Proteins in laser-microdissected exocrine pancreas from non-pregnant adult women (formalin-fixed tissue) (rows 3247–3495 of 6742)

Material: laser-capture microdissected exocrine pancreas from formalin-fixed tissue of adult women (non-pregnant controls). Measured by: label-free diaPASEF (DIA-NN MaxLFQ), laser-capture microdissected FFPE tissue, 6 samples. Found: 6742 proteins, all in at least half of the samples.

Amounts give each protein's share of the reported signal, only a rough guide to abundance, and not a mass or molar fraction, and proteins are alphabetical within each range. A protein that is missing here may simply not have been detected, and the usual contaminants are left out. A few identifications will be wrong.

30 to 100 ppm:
gene name	description
ACTR10	Actin-related protein 10
ACYP2	Acylphosphatase-2
ARIH1	E3 ubiquitin-protein ligase ARIH1
ARRDC1	Arrestin domain-containing protein 1
ATG7	Ubiquitin-like modifier-activating enzyme ATG7
ATP9A	Probable phospholipid-transporting ATPase IIA
C4A	Complement C4-A
CAVIN3	Caveolae-associated protein 3
CYP7B1	Cytochrome P450 7B1
DCUN1D5	DCN1-like protein 5
DDX39A	ATP-dependent RNA helicase DDX39A
DDX41	Probable ATP-dependent RNA helicase DDX41
DERPC	Decreased expression in renal and prostate cancer protein
DHRS7B	Dehydrogenase/reductase SDR family member 7B
DLG3	Disks large homolog 3
DNAJB2	DnaJ homolog subfamily B member 2
EXD2	Exonuclease 3'-5' domain-containing protein 2
EXOC8	Exocyst complex component 8
GLS2	Glutaminase liver isoform, mitochondrial
GOLM1	Golgi membrane protein 1
GOPC	Golgi-associated PDZ and coiled-coil motif-containing protein
GPT	Alanine aminotransferase 1
GRB7	Growth factor receptor-bound protein 7
HARS2	Histidine--tRNA ligase, mitochondrial
HBD	Hemoglobin subunit delta
HECTD1	E3 ubiquitin-protein ligase HECTD1
HIKESHI	Protein Hikeshi
HPF1	Histone PARylation factor 1
IDI1	Isopentenyl-diphosphate Delta-isomerase 1
ITGB2	Integrin beta-2
LRPAP1	Alpha-2-macroglobulin receptor-associated protein
MAD1L1	Mitotic spindle assembly checkpoint protein MAD1
ME1	NADP-dependent malic enzyme
MPP1	55 kDa erythrocyte membrane protein
MRPL43	Large ribosomal subunit protein mL43
MSH6	DNA mismatch repair protein Msh6
MYO1E	Unconventional myosin-Ie
NDRG3	Protein NDRG3
NDUFB6	NADH dehydrogenase [ubiquinone] 1 beta subcomplex subunit 6
NFU1	NFU1 iron-sulfur cluster scaffold homolog, mitochondrial
NUP88	Nuclear pore complex protein Nup88
OSBPL2	Oxysterol-binding protein-related protein 2
PDS5B	Sister chromatid cohesion protein PDS5 homolog B
PFDN4	Prefoldin subunit 4
PGM2L1	Glucose 1,6-bisphosphate synthase
PHKA2	Phosphorylase b kinase regulatory subunit alpha, liver isoform
PI4K2A	Phosphatidylinositol 4-kinase type 2-alpha
POLD1	DNA polymerase delta catalytic subunit
POLDIP3	Polymerase delta-interacting protein 3
PPHLN1	Periphilin-1
QSOX1	Sulfhydryl oxidase 1
RAB29	Ras-related protein Rab-7L1
RABEP2	Rab GTPase-binding effector protein 2
RNF213	E3 ubiquitin-protein ligase RNF213
RPRD1A	Regulation of nuclear pre-mRNA domain-containing protein 1A
SAP30BP	SAP30-binding protein
SLC27A3	Long-chain fatty acid transport protein 3
SRBD1	S1 RNA-binding domain-containing protein 1
SSBP2	Single-stranded DNA-binding protein 2
STAG2	Cohesin subunit SA-2
STK11IP	Serine/threonine-protein kinase 11-interacting protein
TAOK3	Serine/threonine-protein kinase TAO3
TERF2IP	Telomeric repeat-binding factor 2-interacting protein 1
TJP3	Tight junction protein ZO-3
TLE3	Transducin-like enhancer protein 3
TOMM40	Mitochondrial import receptor subunit TOM40 homolog
TRABD	TraB domain-containing protein
TUBGCP2	Gamma-tubulin complex component 2
UPF2	Regulator of nonsense transcripts 2
VMAC	Vimentin-type intermediate filament-associated coiled-coil protein
YY1	Transcriptional repressor protein YY1

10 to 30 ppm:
gene name	protein
A1CF	APOBEC1 complementation factor
AARS2	Alanine--tRNA ligase, mitochondrial
ACAP2	Arf-GAP with coiled-coil, ANK repeat and PH domain-containing protein 2
AFG2A	ATPase family gene 2 protein homolog A
AGPAT3	1-acyl-sn-glycerol-3-phosphate acyltransferase gamma
AKAP9	A-kinase anchor protein 9
ALOX5	Polyunsaturated fatty acid 5-lipoxygenase
ANKRD28	Serine/threonine-protein phosphatase 6 regulatory ankyrin repeat subunit A
APOA4	Apolipoprotein A-IV
APOL2	Apolipoprotein L2
ARFGEF1	Brefeldin A-inhibited guanine nucleotide-exchange protein 1
ARHGEF16	Rho guanine nucleotide exchange factor 16
ATG5	Autophagy protein 5
AVL9	Late secretory pathway protein AVL9 homolog
B2M	Beta-2-microglobulin
BABAM1	BRISC and BRCA1-A complex member 1
BAG3	BAG family molecular chaperone regulator 3
BAK1	Bcl-2 homologous antagonist/killer
BLOC1S1	Biogenesis of lysosome-related organelles complex 1 subunit 1
BLOC1S3	Biogenesis of lysosome-related organelles complex 1 subunit 3
BRD4	Bromodomain-containing protein 4
CBX5	Chromobox protein homolog 5
CCDC93	Coiled-coil domain-containing protein 93
CD14	Monocyte differentiation antigen CD14
CD81	CD81 antigen
CFAP20	Cilia- and flagella-associated protein 20
CIAO2A	Cytosolic iron-sulfur assembly component 2A
CLK2	Dual specificity protein kinase CLK2
CLP1	Polyribonucleotide 5'-hydroxyl-kinase Clp1
CNNM3	Metal transporter CNNM3
COA6	Cytochrome c oxidase assembly factor 6 homolog
COG2	Conserved oligomeric Golgi complex subunit 2
CTDNEP1	CTD nuclear envelope phosphatase 1
CYBB	NADPH oxidase 2
DDA1	DET1- and DDB1-associated protein 1
DLGAP4	Disks large-associated protein 4
DNAJB6	DnaJ homolog subfamily B member 6
DOCK1	Dedicator of cytokinesis protein 1
DPYSL4	Dihydropyrimidinase-related protein 4
DUT	Deoxyuridine 5'-triphosphate nucleotidohydrolase, mitochondrial
DYM	Dymeclin
ECE1	Endothelin-converting enzyme 1
ELF1	ETS-related transcription factor Elf-1
ELOC	Elongin-C
EML3	Echinoderm microtubule-associated protein-like 3
ENDOG	Endonuclease G, mitochondrial
ENSA	Alpha-endosulfine
ERBB2	Receptor tyrosine-protein kinase erbB-2
FAM83H	Protein FAM83H
FCSK	L-fucose kinase
FKBP15	FK506-binding protein 15
FRAS1	Extracellular matrix organizing protein FRAS1
FYTTD1	UAP56-interacting factor
GAS2	Growth arrest-specific protein 2
GCAT	2-amino-3-ketobutyrate coenzyme A ligase, mitochondrial
GET4	Golgi to ER traffic protein 4 homolog
GIT1	ARF GTPase-activating protein GIT1
GNE	Bifunctional UDP-N-acetylglucosamine 2-epimerase/N-acetylmannosamine kinase
GOLPH3	Golgi phosphoprotein 3
GRIPAP1	GRIP1-associated protein 1
GSTZ1	Maleylacetoacetate isomerase
GTF3C1	General transcription factor 3C polypeptide 1
HDHD2	Haloacid dehalogenase-like hydrolase domain-containing protein 2
HERC4	Probable E3 ubiquitin-protein ligase HERC4
HLA-DRA	HLA class II histocompatibility antigen, DR alpha chain
HMBS	Porphobilinogen deaminase
HSD17B7	3-keto-steroid reductase/17-beta-hydroxysteroid dehydrogenase 7
HTT	Huntingtin
HYCC1	Hyccin
IGKV4-1	Immunoglobulin kappa variable 4-1
INA	Alpha-internexin
IRF6	Interferon regulatory factor 6
KIAA1217	Sickle tail protein homolog
LRATD2	Protein LRATD2
LRRC40	Leucine-rich repeat-containing protein 40
LYN	Tyrosine-protein kinase Lyn
LZTFL1	Leucine zipper transcription factor-like protein 1
MAFG	Transcription factor MafG
MAP1B	Microtubule-associated protein 1B
MBNL1	Muscleblind-like protein 1
MED14	Mediator of RNA polymerase II transcription subunit 14
MFN2	Mitofusin-2
MGMT	Methylated-DNA--protein-cysteine methyltransferase
MOCS3	Adenylyltransferase and sulfurtransferase MOCS3
MRPL21	Large ribosomal subunit protein bL21m
MRPL23	Large ribosomal subunit protein uL23m
MRPL3	Large ribosomal subunit protein uL3m
MRPL39	Large ribosomal subunit protein mL39
MRPL53	Large ribosomal subunit protein mL53
MRPL54	Large ribosomal subunit protein mL54
MRPS16	Small ribosomal subunit protein bS16m
MRPS22	Small ribosomal subunit protein mS22
MTHFD2	Bifunctional methylenetetrahydrofolate dehydrogenase/cyclohydrolase, mitochondrial
MTM1	Myotubularin
MVB12A	Multivesicular body subunit 12A
NCF2	Neutrophil cytosol factor 2
NDUFAF4	NADH dehydrogenase [ubiquinone] 1 alpha subcomplex assembly factor 4
NEGR1	Neuronal growth regulator 1
NELFA	Negative elongation factor A
NOSTRIN	Nostrin
NPC1	NPC intracellular cholesterol transporter 1
NPLOC4	Nuclear protein localization protein 4 homolog
NPNT	Nephronectin
NUMB	Protein numb homolog
OSBPL8	Oxysterol-binding protein-related protein 8
OTULINL	Inactive ubiquitin thioesterase OTULINL
PDZD8	PDZ domain-containing protein 8
PIGK	GPI-anchor transamidase
PIGS	GPI-anchor transamidase component PIGS
PLBD2	Putative phospholipase B-like 2
PLEKHA1	Pleckstrin homology domain-containing family A member 1
PLLP	Plasmolipin
PLPP6	Polyisoprenoid diphosphate/phosphate phosphohydrolase PLPP6
POMGNT2	Protein O-linked-mannose beta-1,4-N-acetylglucosaminyltransferase 2
PPM1L	Protein phosphatase 1L
PPP1R12C	Protein phosphatase 1 regulatory subunit 12C
PPP1R14A	Protein phosphatase 1 regulatory subunit 14A
PTBP3	Polypyrimidine tract-binding protein 3
PTPRK	Receptor-type tyrosine-protein phosphatase kappa
PVR	Poliovirus receptor
QKI	KH domain-containing RNA-binding protein QKI
RAB3GAP1	Rab3 GTPase-activating protein catalytic subunit
RAB3GAP2	Rab3 GTPase-activating protein non-catalytic subunit
RAP1BL/RAP1B	Ras-related protein Rap-1b-like protein
RAVER1	Ribonucleoprotein PTB-binding 1
RFC5	Replication factor C subunit 5
RIOX2	Ribosomal oxygenase 2
RPL22L1	Ribosomal protein eL22-like
RPL7L1	Ribosomal protein uL30-like
RRN3	RNA polymerase I-specific transcription initiation factor RRN3
RTF1	RNA polymerase-associated protein RTF1 homolog
SDF4	45 kDa calcium-binding protein
SERAC1	Protein SERAC1
SETD3	Actin-histidine N-methyltransferase
SIGIRR	Single Ig IL-1-related receptor
SIL1	Nucleotide exchange factor SIL1
SIRT2	NAD-dependent protein deacetylase sirtuin-2
SLC12A9	Solute carrier family 12 member 9
SLC30A9	Proton-coupled zinc antiporter SLC30A9, mitochondrial
SMARCA4	SWI/SNF-related matrix-associated actin-dependent regulator of chromatin subfamily A member 4
SNAP29	Synaptosomal-associated protein 29
SNAPIN	SNARE-associated protein Snapin
SRPK1	SRSF protein kinase 1
STAG1	Cohesin subunit SA-1
STAT6	Signal transducer and activator of transcription 6
STX16	Syntaxin-16
STX18	Syntaxin-18
TANGO2	Transport and Golgi organization protein 2 homolog
TBC1D30	TBC1 domain family member 30
TCEA3	Transcription elongation factor A protein 3
TCF25	Ribosome quality control complex subunit TCF25
TFIP11	Tuftelin-interacting protein 11
THOC2	THO complex subunit 2
THOC3	THO complex subunit 3
TMBIM6	Bax inhibitor 1
TMEM41B	Transmembrane protein 41B
TMPPE	Transmembrane protein with metallophosphoesterase domain
TOMM34	Mitochondrial import receptor subunit TOM34
TOR1A	Torsin-1A
TRADD	Tumor necrosis factor receptor type 1-associated DEATH domain protein
TRAPPC12	Trafficking protein particle complex subunit 12
TRAPPC8	Trafficking protein particle complex subunit 8
TRIM33	E3 ubiquitin-protein ligase TRIM33
TRIP4	Activating signal cointegrator 1
TUBB4A	Tubulin beta-4A chain
UBE2H	Ubiquitin-conjugating enzyme E2 H
UBE3C	Ubiquitin-protein ligase E3C
UBFD1	Ubiquitin domain-containing protein UBFD1
USP40	Ubiquitin carboxyl-terminal hydrolase 40
USP8	Ubiquitin carboxyl-terminal hydrolase 8
VCPIP1	Deubiquitinating protein VCPIP1
VPS33A	Vacuolar protein sorting-associated protein 33A
WASH6P	WAS protein family homolog 6
WTAP	Pre-mRNA-splicing regulator WTAP
WWOX	WW domain-containing oxidoreductase
XRN1	5'-3' exoribonuclease 1
ZC3H14	Zinc finger CCCH domain-containing protein 14
ZNF638	Zinc finger protein 638